# Carbamoyl aspartic acid

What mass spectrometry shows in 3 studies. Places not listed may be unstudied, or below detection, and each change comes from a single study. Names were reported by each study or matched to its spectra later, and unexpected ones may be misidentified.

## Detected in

• urine (Homo sapiens): 1 study
• SEM cells (Homo sapiens): 1 study
• cecal contents (Mus musculus): 1 study
• large intestine contents (Mus musculus): 1 study

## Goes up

• SLC31A1 knockout vs control intergenic sgRNA, both expressing RFP, in human SEM leukemia cells expressing RFP: 3.7× (n=3)
• SLC31A1 knockout vs control sgRNA, both vehicle, in human SEM leukemia cells expressing Cas9 and an SLC31A1-targeting sgRNA vs human SEM leukemia cells expressing Cas9 and a control intergenic sgRNA: 2.6× (n=3)

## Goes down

• pyruvate and uridine vs vehicle, in control sgRNA cells, in human SEM leukemia cells expressing Cas9 and a control intergenic sgRNA: quantified only in control vehicle (n=3)
• pyruvate and uridine vs vehicle, in SLC31A1 knockout cells, in human SEM leukemia cells expressing Cas9 and an SLC31A1-targeting sgRNA: 14× (n=3)